## rabgap1l (Rab GTPase-activating protein 1-like) in Danio rerio

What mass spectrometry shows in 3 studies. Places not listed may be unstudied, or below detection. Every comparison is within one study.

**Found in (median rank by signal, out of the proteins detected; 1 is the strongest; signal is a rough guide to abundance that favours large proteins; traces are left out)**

sperm; rank 2500 of 4700 (1 study)
larval trunk; rank 3100 of 5700 (1 study)
embryo; rank 4200 of 7700 (1 study)